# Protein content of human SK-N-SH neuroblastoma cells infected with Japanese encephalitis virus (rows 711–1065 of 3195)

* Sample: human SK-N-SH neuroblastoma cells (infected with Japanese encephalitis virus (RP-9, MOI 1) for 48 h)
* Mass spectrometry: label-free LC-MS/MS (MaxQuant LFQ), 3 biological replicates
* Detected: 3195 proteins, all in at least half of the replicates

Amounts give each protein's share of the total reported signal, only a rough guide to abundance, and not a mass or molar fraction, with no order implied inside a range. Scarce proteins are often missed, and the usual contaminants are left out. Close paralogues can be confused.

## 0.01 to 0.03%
gene,protein_name
ABCE1,ATP-binding cassette sub-family E member 1
ABCF1,ATP-binding cassette sub-family F member 1
ACADM,"Medium-chain specific acyl-CoA dehydrogenase, mitochondrial"
ACTL6A,Actin-like protein 6A
ADSS2,Adenylosuccinate synthetase isozyme 2
AHNAK2,Protein AHNAK2
AKAP12,A-kinase anchor protein 12
ALDH7A1,Alpha-aminoadipic semialdehyde dehydrogenase
ANP32B,Acidic leucine-rich nuclear phosphoprotein 32 family member B
ANP32E,Acidic leucine-rich nuclear phosphoprotein 32 family member E
ANXA11,Annexin A11
ANXA7,Annexin A7
AP2A1,AP-2 complex subunit alpha-1
API5,Apoptosis inhibitor 5
APRT,Adenine phosphoribosyltransferase
ARF4,ADP-ribosylation factor 4
ARHGAP1,Rho GTPase-activating protein 1
ARHGDIB,Rho GDP-dissociation inhibitor 2
ARPC1A,Actin-related protein 2/3 complex subunit 1A
ARPC4,Actin-related protein 2/3 complex subunit 4
ASPH,Aspartyl/asparaginyl beta-hydroxylase
ATAD3A/ATAD3B,ATPase family AAA domain-containing protein 3A
ATP5IF1,"ATPase inhibitor, mitochondrial"
ATP5PF,"ATP synthase peripheral stalk subunit F6, mitochondrial"
ATP6V1B2,"V-type proton ATPase subunit B, brain isoform"
ATXN2L,Ataxin-2-like protein
B2M,Beta-2-microglobulin
BAZ1B,Tyrosine-protein kinase BAZ1B
BPNT1,"3'(2'),5'-bisphosphate nucleotidase 1"
BSG,Basigin
BUB3,Mitotic checkpoint protein BUB3
CAPZA2,F-actin-capping protein subunit alpha-2
CBS,Cystathionine beta-synthase
CBX5,Chromobox protein homolog 5
CCAR1,Cell division cycle and apoptosis regulator protein 1
CCDC47,PAT complex subunit CCDC47
CD109,CD109 antigen
CDC42,Cell division control protein 42 homolog
CDC5L,Cell division cycle 5-like protein
CDK1,Cyclin-dependent kinase 1
CDV3,Protein CDV3 homolog
CHD4,Chromodomain-helicase-DNA-binding protein 4
CHORDC1,Cysteine and histidine-rich domain-containing protein 1
CIRBP,Cold-inducible RNA-binding protein
CKMT1A,"Creatine kinase U-type, mitochondrial"
CLPX,"ATP-dependent clpX-like chaperone, mitochondrial"
CNN2,Calponin-2
CNP,"2',3'-cyclic-nucleotide 3'-phosphodiesterase"
COL1A1,Collagen alpha-1(I) chain
COLGALT1,Procollagen galactosyltransferase 1
COMT,Catechol O-methyltransferase
COPE,Coatomer subunit epsilon
COPG1,Coatomer subunit gamma-1
COPS2,COP9 signalosome complex subunit 2
COPS4,COP9 signalosome complex subunit 4
COPS5,COP9 signalosome complex subunit 5
COPS6,COP9 signalosome complex subunit 6
CORO1B,Coronin-1B
COTL1,Coactosin-like protein
COX4I1,"Cytochrome c oxidase subunit 4 isoform 1, mitochondrial"
COX6B1,Cytochrome c oxidase subunit 6B1
CPSF6,Cleavage and polyadenylation specificity factor subunit 6
CSNK2A1/CSNK2A3,Casein kinase II subunit alpha
CSNK2B,Casein kinase II subunit beta
CTNNA1,Catenin alpha-1
CTR9,RNA polymerase-associated protein CTR9 homolog
CYB5R3,NADH-cytochrome b5 reductase 3
DARS2,"Aspartate--tRNA ligase, mitochondrial"
DBH,Dopamine beta-hydroxylase
DBI,Acyl-CoA-binding protein
DDAH2,Putative hydrolase DDAH2
DDT/DDTL,D-dopachrome decarboxylase
DDX18,ATP-dependent RNA helicase DDX18
DDX19A,ATP-dependent RNA helicase DDX19A
DDX42,ATP-dependent RNA helicase DDX42
DDX6,Probable ATP-dependent RNA helicase DDX6
DIABLO,Diablo IAP-binding mitochondrial protein
DLAT,"Dihydrolipoyllysine-residue acetyltransferase component of pyruvate dehydrogenase complex, mitochondrial"
DNAJA2,DnaJ homolog subfamily A member 2
DNAJB11,DnaJ homolog subfamily B member 11
DNM1,Dynamin-1
DNM1L,Dynamin-1-like protein
DPYSL4,Dihydropyrimidinase-related protein 4
DTYMK,Thymidylate kinase
DYNC1I2,Cytoplasmic dynein 1 intermediate chain 2
EEF1A2,Elongation factor 1-alpha 2
EHD1,EH domain-containing protein 1
EIF2A,Eukaryotic translation initiation factor 2A
EIF3D,Eukaryotic translation initiation factor 3 subunit D
EIF3E,Eukaryotic translation initiation factor 3 subunit E
EIF3F,Eukaryotic translation initiation factor 3 subunit F
EIF3H,Eukaryotic translation initiation factor 3 subunit H
EIF4E,Eukaryotic translation initiation factor 4E
EIF5,Eukaryotic translation initiation factor 5
EIF5B,Eukaryotic translation initiation factor 5B
ELOB,Elongin-B
ELOC,Elongin-C
EMD,Emerin
EML4,Echinoderm microtubule-associated protein-like 4
ENG,Endoglin
ERLIN2,Erlin-2
ERO1A,ERO1-like protein alpha
ETF1,Eukaryotic peptide chain release factor subunit 1
EWSR1,RNA-binding protein EWS
FABP5,Fatty acid-binding protein 5
FARSB,Phenylalanine--tRNA ligase beta subunit
FAU,Ubiquitin-like FUBI-ribosomal protein eS30 fusion protein
FERMT2,Fermitin family homolog 2
FLOT1,Flotillin-1
FTSJ3,pre-rRNA 2'-O-ribose RNA methyltransferase FTSJ3
FXR1,RNA-binding protein FXR1
GAR1,H/ACA ribonucleoprotein complex subunit 1
GBA1,Lysosomal acid glucosylceramidase
GET3,ATPase GET3
GFM1,"Elongation factor G, mitochondrial"
GLB1,Beta-galactosidase
GLOD4,Glyoxalase domain-containing protein 4
GLRX3,Glutaredoxin-3
GNAI3,Guanine nucleotide-binding protein G(i) subunit alpha-3
GNAS,Guanine nucleotide-binding protein G(s) subunit alpha isoforms short
GNPDA1,Glucosamine-6-phosphate deaminase 1
GOT1,"Aspartate aminotransferase, cytoplasmic"
GPD2,"Glycerol-3-phosphate dehydrogenase, mitochondrial"
GRSF1,G-rich sequence factor 1
GSN,Gelsolin
GSR,"Glutathione reductase, mitochondrial"
GSTK1,Glutathione S-transferase kappa 1
GTPBP4,GTP-binding protein 4
H1-3,Histone H1.3
H2AC21,Histone H2A type 2-B
HADH,"Hydroxyacyl-coenzyme A dehydrogenase, mitochondrial"
HDAC2,Histone deacetylase 2
HEXB,Beta-hexosaminidase subunit beta
HIBADH,"3-hydroxyisobutyrate dehydrogenase, mitochondrial"
HLA-A,"HLA class I histocompatibility antigen, A alpha chain"
HMGN2,Non-histone chromosomal protein HMG-17
HNRNPH2,Heterogeneous nuclear ribonucleoprotein H2
HNRNPLL,Heterogeneous nuclear ribonucleoprotein L-like
IDH3A,"Isocitrate dehydrogenase [NAD] subunit alpha, mitochondrial"
IFI16,Gamma-interferon-inducible protein 16
IFIT1,Antiviral innate immune response effector IFIT1
IFIT3,Interferon-induced protein with tetratricopeptide repeats 3
IPO9,Importin-9
ISOC1,Isochorismatase domain-containing protein 1
ITGAV,Integrin alpha-V
ITPA,Inosine triphosphate pyrophosphatase
JPT1,Jupiter microtubule associated homolog 1
KIF21A,Kinesin-like protein KIF21A
KLC1,Kinesin light chain 1
KPNA2,Importin subunit alpha-1
KPNA4,Importin subunit alpha-3
KPNA6,Importin subunit alpha-7
LAMC1,Laminin subunit gamma-1
LAMP1,Lysosome-associated membrane glycoprotein 1
LETM1,Mitochondrial proton/calcium exchanger protein
LGALS3BP,Galectin-3-binding protein
LMAN2,Vesicular integral-membrane protein VIP36
LPP,Lipoma-preferred partner
LRPAP1,Alpha-2-macroglobulin receptor-associated protein
LRRC47,Leucine-rich repeat-containing protein 47
LRRFIP1,Leucine-rich repeat flightless-interacting protein 1
LSM2,U6 snRNA-associated Sm-like protein LSm2
LTA4H,Leukotriene A-4 hydrolase
LUC7L,Putative RNA-binding protein Luc7-like 1
LUC7L3,Luc7-like protein 3
LYPLA2,Acyl-protein thioesterase 2
MAGED2,Melanoma-associated antigen D2
MAT2A,S-adenosylmethionine synthase isoform type-2
MCCC2,"Methylcrotonoyl-CoA carboxylase beta chain, mitochondrial"
MCU,"Calcium uniporter protein, mitochondrial"
ME2,"NAD-dependent malic enzyme, mitochondrial"
METAP2,Methionine aminopeptidase 2
MSH2,DNA mismatch repair protein Msh2
MTCH2,Mitochondrial carrier homolog 2
MTX2,Metaxin-2
MVP,Major vault protein
MX1,Interferon-induced GTP-binding protein Mx1
MYBBP1A,Myb-binding protein 1A
MYG1,MYG1 exonuclease
MYO1D,Unconventional myosin-Id
NAA15,"N-alpha-acetyltransferase 15, NatA auxiliary subunit"
NAMPT,Nicotinamide phosphoribosyltransferase
NAXE,NAD(P)H-hydrate epimerase
NDUFAB1,"Acyl carrier protein, mitochondrial"
NDUFS3,"NADH dehydrogenase [ubiquinone] iron-sulfur protein 3, mitochondrial"
NEFL,Neurofilament light polypeptide
NIBAN2,Protein Niban 2
NOP2,28S rRNA (cytosine(4447)-C(5))-methyltransferase
NOP58,Nucleolar protein 58
NSFL1C,NSFL1 cofactor p47
NUCB1,Nucleobindin-1
NUCKS1,Nuclear ubiquitous casein and cyclin-dependent kinase substrate 1
NUDT21,Cleavage and polyadenylation specificity factor subunit 5
NUDT5,ADP-sugar pyrophosphatase
NUP133,Nuclear pore complex protein Nup133
NUP214,Nuclear pore complex protein Nup214
NUP98,Nuclear pore complex protein Nup98-Nup96
NUTF2,Nuclear transport factor 2
OLA1,Obg-like ATPase 1
OTUB1,Ubiquitin thioesterase OTUB1
OXCT1,"Succinyl-CoA:3-ketoacid coenzyme A transferase 1, mitochondrial"
P3H1,Prolyl 3-hydroxylase 1
P4HA2,Prolyl 4-hydroxylase subunit alpha-2
PABPN1/BCL2L2,Polyadenylate-binding protein 2
PAFAH1B2,Platelet-activating factor acetylhydrolase IB subunit alpha2
PALLD,Palladin
PAPSS2,Bifunctional 3'-phosphoadenosine 5'-phosphosulfate synthase 2
PC,"Pyruvate carboxylase, mitochondrial"
PCYOX1,Prenylcysteine oxidase 1
PDAP1,28 kDa heat- and acid-stable phosphoprotein
PDCD5,Programmed cell death protein 5
PDCD6,Programmed cell death protein 6
PDLIM5,PDZ and LIM domain protein 5
PEA15,Astrocytic phosphoprotein PEA-15
PEPD,Xaa-Pro dipeptidase
PFDN2,Prefoldin subunit 2
PFN2,Profilin-2
PGAM5,"Serine/threonine-protein phosphatase PGAM5, mitochondrial"
PGLS,6-phosphogluconolactonase
PGM1,Phosphoglucomutase-1
PITPNB,Phosphatidylinositol transfer protein beta isoform
PITRM1,"Presequence protease, mitochondrial"
PLOD1,"Procollagen-lysine,2-oxoglutarate 5-dioxygenase 1"
PLRG1,Pleiotropic regulator 1
PMPCA,Mitochondrial-processing peptidase subunit alpha
PMPCB,Mitochondrial-processing peptidase subunit beta
PNPT1,"Polyribonucleotide nucleotidyltransferase 1, mitochondrial"
POGLUT3,Protein O-glucosyltransferase 3
PPA2,"Inorganic pyrophosphatase 2, mitochondrial"
PPME1,Protein phosphatase methylesterase 1
PPP1CB,Serine/threonine-protein phosphatase PP1-beta catalytic subunit
PPP2CB,Serine/threonine-protein phosphatase 2A catalytic subunit beta isoform
PREP,Prolyl endopeptidase
PRKAR2A,cAMP-dependent protein kinase type II-alpha regulatory subunit
PRKCA,Protein kinase C alpha type
PRPF4,U4/U6 small nuclear ribonucleoprotein Prp4
PSAT1,Phosphoserine aminotransferase
PSIP1,PC4 and SFRS1-interacting protein
PSMA2,Proteasome subunit alpha type-2
PSMA4,Proteasome subunit alpha type-4
PSMB2,Proteasome subunit beta type-2
PSMB3,Proteasome subunit beta type-3
PSMB5,Proteasome subunit beta type-5
PSMB6,Proteasome subunit beta type-6
PSMB7,Proteasome subunit beta type-7
PSMD12,26S proteasome non-ATPase regulatory subunit 12
PSMD14,26S proteasome non-ATPase regulatory subunit 14
PSMD7,26S proteasome non-ATPase regulatory subunit 7
PSPC1,Paraspeckle component 1
PTRH2,"Peptidyl-tRNA hydrolase 2, mitochondrial"
PURB,Transcriptional regulator protein Pur-beta
PYCR1,"Pyrroline-5-carboxylate reductase 1, mitochondrial"
PYGB,"Glycogen phosphorylase, brain form"
RAB10,Ras-related protein Rab-10
RAB2A,Ras-related protein Rab-2A
RAB5C,Ras-related protein Rab-5C
RABEP1,Rab GTPase-binding effector protein 1
RAE1,mRNA export factor RAE1
RALA,Ras-related protein Ral-A
RANGAP1,Ran GTPase-activating protein 1
RAP1B/RAP1BL,Ras-related protein Rap-1b
RBM25,RNA-binding protein 25
RBM3,RNA-binding protein 3
RBM39,RNA-binding protein 39
RBM4B,RNA-binding protein 4B
RBM8A,RNA-binding protein 8A
RCC1,Regulator of chromosome condensation
RO60,RNA-binding protein RO60
RPL38,Large ribosomal subunit protein eL38
RPRD1B,Regulation of nuclear pre-mRNA domain-containing protein 1B
RPS24,Small ribosomal subunit protein eS24
RPS29,Small ribosomal subunit protein uS14
RRP12,RRP12-like protein
SAE1,SUMO-activating enzyme subunit 1
SAR1A,Small COPII coat GTPase SAR1A
SARNP,SAP domain-containing ribonucleoprotein
SART3,"Spliceosome associated factor 3, U4/U6 recycling protein"
SCAMP3,Secretory carrier-associated membrane protein 3
SCCPDH,Saccharopine dehydrogenase-like oxidoreductase
SDHB,"Succinate dehydrogenase [ubiquinone] iron-sulfur subunit, mitochondrial"
SEC22B,Vesicle-trafficking protein SEC22b
SEC23B,Protein transport protein Sec23B
SERPINB6,Serpin B6
SETDB1,Histone-lysine N-methyltransferase SETDB1
SF3A2,Splicing factor 3A subunit 2
SFXN1,Sideroflexin-1
SKP1,S-phase kinase-associated protein 1
SLC3A2,Amino acid transporter heavy chain SLC3A2
SMARCA5,SWI/SNF-related matrix-associated actin-dependent regulator of chromatin subfamily A member 5
SMARCE1,SWI/SNF-related matrix-associated actin-dependent regulator of chromatin subfamily E member 1
SMC1A,Structural maintenance of chromosomes protein 1A
SMC3,Structural maintenance of chromosomes protein 3
SMC4,Structural maintenance of chromosomes protein 4
SMU1,WD40 repeat-containing protein SMU1
SNRPA1,U2 small nuclear ribonucleoprotein A'
SNRPC,U1 small nuclear ribonucleoprotein C
SNRPF,Small nuclear ribonucleoprotein F
SNRPG/SNRPGP15,Small nuclear ribonucleoprotein G
SNX1,Sorting nexin-1
SOD2,"Superoxide dismutase [Mn], mitochondrial"
SORD,Sorbitol dehydrogenase
SRI,Sorcin
SRM,Spermidine synthase
SRP68,Signal recognition particle subunit SRP68
SRSF10,Serine/arginine-rich splicing factor 10
ST13/ST13P4/ST13P5,Hsc70-interacting protein
STMN2,Stathmin-2
SUB1,Activated RNA polymerase II transcriptional coactivator p15
SUCLA2,"Succinate--CoA ligase [ADP-forming] subunit beta, mitochondrial"
SUCLG1,"Succinate--CoA ligase [ADP/GDP-forming] subunit alpha, mitochondrial"
SUCLG2,"Succinate--CoA ligase [GDP-forming] subunit beta, mitochondrial"
SUGT1,Protein SGT1 homolog
SUMF2,Inactive C-alpha-formylglycine-generating enzyme 2
TBCA,Tubulin-specific chaperone A
TBCB,Tubulin-folding cofactor B
TBL3,Transducin beta-like protein 3
TCERG1,Transcription elongation regulator 1
TFAM,"Transcription factor A, mitochondrial"
TFRC,Transferrin receptor protein 1
TGFBI,Transforming growth factor-beta-induced protein ig-h3
TMEM43,Transmembrane protein 43
TMOD3,Tropomodulin-3
TOMM40,Mitochondrial import receptor subunit TOM40 homolog
TOR1AIP2,Torsin-1A-interacting protein 2
TP53BP1,TP53-binding protein 1
TPP2,Tripeptidyl-peptidase 2
TRA2A,Transformer-2 protein homolog alpha
TRMT10C,tRNA methyltransferase 10 homolog C
TSFM,"Elongation factor Ts, mitochondrial"
TWF2,Twinfilin-2
TXN,Thioredoxin
TXNDC12,Thioredoxin domain-containing protein 12
TXNDC17,Thioredoxin domain-containing protein 17
TXNL1,Thioredoxin-like protein 1
UAP1,UDP-N-acetylhexosamine pyrophosphorylase
UBA6,Ubiquitin-like modifier-activating enzyme 6
UBE2I,SUMO-conjugating enzyme UBC9
UBE2L3,Ubiquitin-conjugating enzyme E2 L3
UBE2M,NEDD8-conjugating enzyme Ubc12
UBQLN1,Ubiquilin-1
UBTF,Nucleolar transcription factor 1
UCHL5,Ubiquitin carboxyl-terminal hydrolase isozyme L5
UPF1,Regulator of nonsense transcripts 1
UQCRB,Cytochrome b-c1 complex subunit 7
UQCRFS1/UQCRFS1P1,"Cytochrome b-c1 complex subunit Rieske, mitochondrial"
USO1,General vesicular transport factor p115
USP7,Ubiquitin carboxyl-terminal hydrolase 7
VAT1,Synaptic vesicle membrane protein VAT-1 homolog
VPS29,Vacuolar protein sorting-associated protein 29
WDR12,Ribosome biogenesis protein WDR12
WDR18,WD repeat-containing protein 18
XRN2,5'-3' exoribonuclease 2
YTHDF3,YTH domain-containing family protein 3
ZC3HAV1,Zinc finger CCCH-type antiviral protein 1
ZNF326,DBIRD complex subunit ZNF326